## Flavobacterium johnsoniae Large ribosomal subunit protein bL27 (rpmA)

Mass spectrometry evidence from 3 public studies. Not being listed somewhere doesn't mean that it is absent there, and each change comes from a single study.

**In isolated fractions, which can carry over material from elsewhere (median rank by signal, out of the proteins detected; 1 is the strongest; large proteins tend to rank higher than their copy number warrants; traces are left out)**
cultured cells, membranes  #38 of 1600 (1 study)
cultured cells, 50S ribosomal subunits  #23 of 80 (1 study)
cultured cells, outer membrane  #350 of 1800 (1 study)